# COG4 Conserved oligomeric Golgi complex subunit 4, Homo sapiens (entries 1 to 262 of 525)

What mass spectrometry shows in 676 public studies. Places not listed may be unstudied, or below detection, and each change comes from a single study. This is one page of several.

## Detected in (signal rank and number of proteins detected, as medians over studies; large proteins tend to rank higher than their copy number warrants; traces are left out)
- K029A cells [#720 of 6600 (1 study)]
- urothelial cells [#1100 of 7500 (1 study)]
- HaCaT cells (Homo sapiens with Human alphaherpesvirus 1) [#940 of 5800 (1 study)]
- urothelial cells (Homo sapiens with BK polyomavirus) [#1100 of 7500 (1 study)]
- MDA-MB-231-LM2 cells [#960 of 5600 (1 study)]
- fibroblasts (Homo sapiens with Murine respirovirus) [#1200 of 7300 (1 study)]
- HFFF2 cells (Homo sapiens with Human betaherpesvirus 5) [#1200 of 6800 (1 study)]
- colorectal cancer organoids [#1200 of 6200 (3 studies, 800 to 3300)]
- embryoid bodies [#1300 of 7200 (1 study)]
- foreskin fibroblasts [#1300 of 7200 (1 study)]
- OCI-Ly1 cells [#1400 of 7900 (1 study)]
- A549-ACE2 cells (Homo sapiens with Severe acute respiratory syndrome-related coronavirus) [#1200 of 5700 (1 study)]
- renal proximal tubular epithelial cells [#1500 of 7500 (1 study)]
- bone marrow plasma cells [#1400 of 5900 (1 study)]
- renal proximal tubular epithelial cells (Homo sapiens with BK polyomavirus) [#1500 of 7500 (1 study)]
- bone marrow mesenchymal stem cells [#1500 of 7100 (1 study)]
- pluripotent stem cells [#1400 of 5600 (1 study)]
- MCF7 and T47D cells [#1600 of 7400 (1 study)]
- SW1463 cells [#1700 of 8600 (1 study)]
- KM12SM cells [#1500 of 6700 (1 study)]
- KM12C cells [#1600 of 6800 (1 study)]
- Huh7 cells (Homo sapiens with SARS coronavirus) [#1600 of 6500 (1 study)]
- cultured breast cell line [#1600 of 6900 (1 study)]
- osteoblasts [#1700 of 7100 (1 study)]
- SK-MEL-28 cells [#2100 of 11000 (1 study)]
- patient-derived tumoroids [#1600 of 6600 (1 study)]
- THP-1 cells (Homo sapiens with Semliki Forest virus) [#1400 of 4900 (1 study)]
- A-498 cells [#1700 of 7400 (1 study)]
- giant cell tumor of bone cells [#1700 of 7000 (1 study)]
- HFFF2 cells [#1700 of 6700 (1 study)]
- pancreatic neuroendocrine neoplasm [#1700 of 7000 (1 study)]
- LS180 cells [#2200 of 11000 (1 study)]
- OECM-1 cells [#1700 of 6700 (1 study)]
- MEL202 R625G-DEG cells [#1900 of 7900 (1 study)]
- NALM-6 cells [#1900 of 8100 (1 study)]
- prostate tumor orthograft (Homo sapiens with Mus musculus) [#1200 of 3000 (1 study)]
- SNU-C5 cells (Homo sapiens with Escherichia coli) [#2100 of 9100 (1 study)]
- A549-ACE2 cells [#1700 of 6000 (2 studies, 1200 to 2200)]
- mesenchymal stem cells [#1800 of 6900 (2 studies, 660 to 3000)]
- SU.86.86 cells [#2000 of 7900 (1 study)]
- placenta barrier model [#1900 of 7000 (1 study)]
- NBL-S cells [#1400 of 3900 (1 study)]
- MO3.13 cells [#1100 of 2400 (2 studies, 160 to 2000)]
- HFFF-TERT fibroblasts (Homo sapiens with Human betaherpesvirus 5) [#1900 of 7000 (2 studies, 1500 to 2300)]
- BT-20 cells [#2000 of 8100 (1 study)]
- glioma stem cells [#1900 of 7000 (3 studies, 1700 to 3300)]
- iPSC-derived cortical neurons [#1500 of 4600 (1 study)]
- TIG-3 cells [#1800 of 6700 (1 study)]
- kidney cortex [#1800 of 6200 (1 study)]
- mammary epithelial and breast cancer cell lines [#1500 of 4300 (1 study)]
- mesangial cells [#1900 of 6800 (1 study)]
- myotubes [#1400 of 3700 (2 studies, 1200 to 1700)]
- A549-ACE2 cells (Homo sapiens with Severe acute respiratory syndrome coronavirus 2) [#1800 of 6000 (2 studies, 1300 to 2300)]
- synovial membrane [#1900 of 7000 (1 study)]
- GSC456 glioblastoma stem cells [#1900 of 7000 (1 study)]
- SNU-C5 cells [#2100 of 8000 (1 study)]
- iPSC-derived neuronal cells [#2100 of 7600 (1 study)]
- ARPE-19 cells [#2200 of 8300 (1 study)]
- Huh7 cells (Homo sapiens with Severe acute respiratory syndrome coronavirus 2) [#2100 of 7600 (1 study)]
- LS1034 cells [#2100 of 7900 (1 study)]
- pleura [#1800 of 5500 (1 study)]
- T2 cells [#1700 of 4700 (1 study)]
- colon goblet cells [#2000 of 6800 (1 study)]
- Flp-In 293 cells [#2100 of 7700 (1 study)]
- kidney tubular epithelial cells [#2300 of 9200 (1 study)]
- NCI-H1568 cells [#2100 of 7200 (1 study)]
- prostate cancer organoids [#2100 of 7100 (1 study)]
- EGI-1 cells [#1900 of 5800 (1 study)]
- testis [#1900 of 5700 (1 study)]
- TT cells [#2300 of 8100 (1 study)]
- SW1990 cells [#2100 of 7000 (1 study)]
- HaCaT cells [#2300 of 8400 (3 studies, 940 to 3200)]
- KYSE-270 cells [#2300 of 8300 (1 study)]
- 1321N1 cells [#2600 of 11000 (1 study)]
- HT-1080 cells [#2400 of 8500 (2 studies, 2100 to 2700)]
- LM2 cells [#2200 of 7400 (1 study)]
- LNCaP cells [#2000 of 6100 (6 studies, 1100 to 2700)]
- cervical squamous cell carcinoma cells [#2100 of 6300 (1 study)]
- Ishikawa cells [#2200 of 6800 (1 study)]
- cancer-associated fibroblasts [#2100 of 6700 (2 studies, 2100 to 2200)]
- HEK293 Flp-In cells [#2400 of 8400 (1 study)]
- RC-K8 cells [#2300 of 7800 (1 study)]
- fibroblasts (Homo sapiens with human cytomegalovirus) [#2100 of 6600 (1 study)]
- HAP1 cells [#2200 of 7100 (10 studies, middle half 1900 to 2600)]
- melanoma [#2300 of 7400 (2 studies, 2100 to 2500)]
- iPSC-derived retinal pigment epithelium [#2300 of 7600 (1 study)]
- osteosarcoma cells [#2200 of 7100 (1 study)]
- intestinal organoid monolayers (Homo sapiens with microbial community) [#2100 of 6300 (1 study)]
- 22Rv1 cells [#2000 of 5600 (6 studies, 280 to 2900)]
- hCMEC/D3 cells [#2000 of 5500 (2 studies, 730 to 3200)]
- hTERT RPE-1 cells [#2300 of 7100 (3 studies, 1800 to 3300)]
- MDA-MB-468 cells [#2000 of 5600 (5 studies, 1700 to 2600)]
- Flp-In T-REx 293 cells [#2500 of 8300 (1 study)]
- cholangiocytes [#2400 of 7500 (1 study)]
- liver spheroids [#2100 of 5900 (1 study)]
- colon [#1800 of 4400 (3 studies, 1200 to 3800)]
- NLF cells [#1700 of 3600 (1 study)]
- DLD-1 cells [#2500 of 7800 (4 studies, 1500 to 4300)]
- HLE-B3 cells [#1900 of 4600 (1 study)]
- NCI-H660 cells [#2700 of 9500 (1 study)]
- enteroids [#2200 of 6300 (1 study)]
- U-87 MG cells [#2400 of 7400 (3 studies, 670 to 3000)]
- coronary artery smooth muscle cells [#1800 of 4000 (1 study)]
- Huh7 cells (Homo sapiens with MERS coronavirus) [#2300 of 6900 (1 study)]
- iPSC-derived neural cells [#2600 of 8300 (1 study)]
- tumor [#2200 of 6200 (1 study)]
- ovarian clear cell carcinoma cells [#2200 of 6100 (1 study)]
- iPSC-derived cardioids [#1900 of 4600 (1 study)]
- midbrain organoids [#2300 of 6300 (1 study)]
- CHME3 cells [#1800 of 3800 (1 study)]
- BxPC-3 cells [#1700 of 3400 (2 studies)]
- 1BR3-hTERT cells [#2500 of 7400 (1 study)]
- JJN-3 cells [#2700 of 8400 (1 study)]
- 293T cells (Homo sapiens with Severe acute respiratory syndrome coronavirus 2) [#2600 of 7600 (1 study)]
- HFFF-TERT fibroblasts [#2400 of 6900 (2 studies, 2300 to 2600)]
- skin-derived mast cells [#1900 of 4100 (1 study)]
- pancreatic stroma [#2200 of 5300 (1 study)]
- HFFF-TERT fibroblasts (Homo sapiens with Vaccinia virus) [#2500 of 6900 (2 studies, 2300 to 2600)]
- low-grade serous ovarian cancer cells [#1700 of 3400 (1 study)]
- DAOY cells [#2500 of 7000 (1 study)]
- TEX cells [#2400 of 6800 (1 study)]
- intestinal epithelial cell monolayers [#2200 of 5500 (1 study)]
- cardiac organoids [#2400 of 6600 (1 study)]
- exocrine pancreas parenchyma [#2300 of 5900 (1 study)]
- NB1 cells [#2700 of 8300 (2 studies, 2300 to 3200)]
- OE19 cells [#1700 of 3200 (1 study)]
- dermal lymphatic endothelial cells [#2000 of 4600 (1 study)]
- transplanted colon organoids [#2100 of 4700 (1 study)]
- organotypic epidermis [#2500 of 6700 (1 study)]
- fibroblasts [#2500 of 7000 (4 studies, 1200 to 4600)]
- liver sinusoidal endothelial cells [#2500 of 6800 (1 study)]
- iPSC-derived astrocytes [#2500 of 6900 (2 studies, 2000 to 3000)]
- WM239A cells [#2600 of 7200 (1 study)]
- luminal progenitor cells [#2300 of 5800 (1 study)]
- MCF-7 cells [#2400 of 6400 (20 studies, middle half 1700 to 2700)]
- limbal epithelial stem cells [#1900 of 4100 (1 study)]
- sperm [#2100 of 5000 (4 studies, 1500 to 2600)]
- umbilical vein endothelial cells [#2300 of 5600 (2 studies, 460 to 4100)]
- 293T cells [#2600 of 7600 (1 study)]
- blood platelets [#1800 of 3700 (2 studies, 1700 to 2000)]
- platelets [#1800 of 3600 (2 studies, 1800 to 1900)]
- cartilage chondrocytes [#1700 of 3100 (1 study)]
- LPS141 cells [#2800 of 8200 (1 study)]
- tumor pericytes [#2300 of 5600 (1 study)]
- pancreatic duct-like organoids [#2200 of 5200 (2 studies, 1800 to 2600)]
- pancreas [#2400 of 6200 (3 studies, 2000 to 2600)]
- pancreatic tumor [#2800 of 8200 (2 studies, 2400 to 3200)]
- SK-MEL-239 cells [#2100 of 4700 (1 study)]
- colon organoids [#2300 of 5400 (2 studies, 1800 to 2800)]
- pancreatic islets [#2200 of 4700 (3 studies, 1500 to 2600)]
- T47D cells [#2400 of 5700 (4 studies, 1300 to 3000)]
- intestine [#1600 of 2600 (1 study)]
- COR-L24 cells [#2900 of 8500 (1 study)]
- pancreatic stellate cells [#2100 of 4200 (1 study)]
- pericytes [#2600 of 6500 (1 study)]
- GP2d cells [#2500 of 6200 (1 study)]
- SK-MEL-147 cells [#2800 of 8000 (1 study)]
- Calu-3 cells (Homo sapiens with Severe acute respiratory syndrome coronavirus 2) [#2800 of 7400 (4 studies, 2000 to 3900)]
- retinal pigment epithelium [#2700 of 7100 (1 study)]
- OE33 cells [#2200 of 4600 (2 studies, 2000 to 2300)]
- A549-hACE2 cells [#2600 of 6700 (1 study)]
- H1299 cells [#2700 of 7300 (3 studies, 2700 to 4400)]
- T24 cells [#2800 of 7700 (2 studies, 1700 to 4000)]
- A673 cells [#2500 of 5900 (2 studies)]
- THP-1 macrophages (Homo sapiens with Vaccinia virus) [#2700 of 7200 (1 study)]
- heart left ventricle [#2700 of 6800 (2 studies, 2100 to 3200)]
- PSN1 cells [#3100 of 8900 (1 study)]
- SNU-387 cells [#2600 of 6300 (2 studies, 1700 to 3400)]
- LX-2 cells [#2800 of 7300 (2 studies, 2200 to 3400)]
- cultured cancer cells [#3000 of 8300 (1 study)]
- induced hepatocytes [#2500 of 5900 (1 study)]
- D283 Med cells [#3200 of 9600 (1 study)]
- A549-hACE2 cells (Homo sapiens with Severe acute respiratory syndrome coronavirus 2) [#2700 of 6700 (1 study)]
- lentoid bodies [#3100 of 8700 (1 study)]
- SW620 cells [#2700 of 6800 (3 studies, 1600 to 3600)]
- HepAD38 cells [#2200 of 4400 (1 study)]
- Merkel cell carcinoma xenograft tumor (Homo sapiens with Mus musculus) [#3400 of 11000 (1 study)]
- MAST109 cells [#3100 of 8700 (1 study)]
- Ewing sarcoma xenograft tumors (Homo sapiens with Mus musculus) [#2500 of 5600 (1 study)]
- SUM159PT cells [#2600 of 6000 (4 studies, 860 to 3000)]
- RT-112 cells [#1700 of 2600 (1 study)]
- embryonic stem cells [#2800 of 7200 (5 studies, 2300 to 3900)]
- colon mucosa [#2300 of 4600 (2 studies, 2200 to 2300)]
- KBM-7 cells [#2900 of 7500 (1 study)]
- craniopharyngioma [#2400 of 5300 (1 study)]
- keratinocytes [#2200 of 4200 (3 studies, 2000 to 2700)]
- RKO cells [#2800 of 7000 (5 studies, 1400 to 3900)]
- BT-549 cells [#2900 of 7200 (2 studies, 2700 to 3000)]
- fibroblasts (Homo sapiens with Human betaherpesvirus 5) [#2800 of 6900 (1 study)]
- HCT116 cells [#2700 of 6500 (20 studies, middle half 2200 to 3300)]
- SW480 cells [#2800 of 6900 (7 studies, 1600 to 4000)]
- brain organoids (Homo sapiens with Oropouche virus) [#2400 of 5200 (1 study)]
- Hs 578T cells [#2500 of 5500 (1 study)]
- OVCAR-8 cells [#2700 of 6300 (2 studies)]
- lung tumor [#2800 of 6800 (2 studies, 1800 to 3800)]
- differentiated neural progenitor cells [#2600 of 5900 (1 study)]
- MDA-MB-231 cells [#2600 of 5700 (19 studies, middle half 2000 to 3100)]
- jejunal enterocytes [#2700 of 6200 (1 study)]
- iPSC-derived astrocytes (Homo sapiens with JC polyomavirus) [#3000 of 7600 (1 study)]
- BLM cells [#3000 of 7700 (1 study)]
- left ventricle [#2800 of 6700 (2 studies, 2600 to 3000)]
- A2780 cells [#3000 of 7600 (2 studies, 2500 to 3500)]
- valve interstitial cells [#3000 of 7600 (1 study)]
- articular chondrocytes [#2900 of 7200 (1 study)]
- HMy2.C1R cells [#3000 of 7700 (1 study)]
- Huh7 cells [#3000 of 7500 (8 studies, middle half 2100 to 3800)]
- exocrine pancreas [#2600 of 5800 (2 studies, 2400 to 2900)]
- adrenal gland [#2700 of 6300 (3 studies, 2400 to 3500)]
- KM12 cells [#2600 of 5500 (2 studies, 2500 to 2700)]
- hepatic stellate cells [#2800 of 6400 (1 study)]
- ABC-1 cells [#2000 of 3300 (1 study)]
- A375R cells [#2600 of 5600 (1 study)]
- SNU-423 cells [#2800 of 6600 (1 study)]
- anterior lens capsule [#2600 of 5500 (1 study)]
- lymphoma cell lines [#3400 of 9100 (1 study)]
- astrocytes [#2600 of 5600 (1 study)]
- Ramos cells [#2900 of 6700 (2 studies, 2400 to 3400)]
- pericytes (Homo sapiens with Human immunodeficiency virus 1 with Severe acute respiratory syndrome coronavirus 2) [#2800 of 6500 (1 study)]
- HepG2 cells [#2900 of 7000 (16 studies, middle half 2400 to 3400)]
- cancer cell lines [#2900 of 6900 (2 studies, 2100 to 3800)]
- KCNR cells [#3300 of 8700 (1 study)]
- liver metastasis [#3000 of 7000 (1 study)]
- KM12L4a cells [#2700 of 5600 (1 study)]
- SK-BR-3 cells [#2700 of 5700 (2 studies, 1500 to 3900)]
- ML-2 cells [#2700 of 5800 (1 study)]
- CD8+ CAR-T cells [#2800 of 6400 (1 study)]
- urothelial tumoroids [#2200 of 3800 (1 study)]
- HPAF-II cells [#2100 of 3400 (2 studies, 1200 to 3000)]
- A431 cells [#3200 of 8000 (2 studies, 2500 to 3900)]
- BT-474 cells [#2700 of 5800 (4 studies, 1100 to 3300)]
- SK-N-BE(2) cells [#3000 of 6800 (2 studies, 2000 to 3900)]
- 143B cells [#2400 of 4500 (1 study)]
- skin organoid epidermis [#3000 of 7100 (1 study)]
- PNT1A cells [#2600 of 5300 (1 study)]
- ovarian tumor [#3100 of 7300 (3 studies, 2400 to 4600)]
- induced neurons [#3200 of 7600 (3 studies, 2700 to 3800)]
- MCF10A cells [#3000 of 6800 (6 studies, 1700 to 3800)]
- MM.1S cells [#3000 of 7000 (3 studies, 2200 to 3400)]
- MFM223 and MDA-MB-231 cells [#3000 of 6900 (1 study)]
- Mast97 cells [#3400 of 8700 (1 study)]
- PC-3 cells [#2900 of 6400 (7 studies, 2400 to 4100)]
- T-REx-293 cells [#3100 of 7100 (2 studies, 1500 to 4700)]
- iPSC-derived endothelial cells [#3000 of 6700 (1 study)]
- gastric cancer cell lines [#3200 of 7500 (1 study)]
- pericytes (Homo sapiens with Severe acute respiratory syndrome coronavirus 2) [#3000 of 6500 (1 study)]
- brown adipocytes [#2000 of 3100 (1 study)]
- cerebral organoids [#3100 of 7200 (4 studies, 2500 to 3300)]
- HPAC cells [#2900 of 6100 (1 study)]
- HT-29 cells [#3400 of 8300 (4 studies, 910 to 3900)]
- MCF7-TR cells [#2100 of 3100 (1 study)]
- trophoblast stem cells [#2700 of 5200 (2 studies, 2300 to 3100)]
- THP-1 cells [#2900 of 6100 (9 studies, middle half 2700 to 3900)]
- HL-60 cells [#2800 of 5800 (2 studies, 2800 to 2900)]
- kidney tubulointerstitium [#3100 of 6800 (1 study)]
- SH-SY5Y cells [#3300 of 7500 (12 studies, middle half 2800 to 3500)]
- Panc 10.05 cells [#2800 of 5500 (1 study)]
- MRC-5 cells [#2200 of 3500 (1 study)]
- JeKo-1 cells [#2800 of 5500 (1 study)]
- QH cells [#2200 of 3500 (1 study)]
- THP-1 macrophages [#2800 of 5500 (5 studies, 1900 to 3300)]
- U-937 cells [#3000 of 6400 (3 studies, 2900 to 4000)]
- colorectal adenoma [#2700 of 5200 (2 studies, 2600 to 2900)]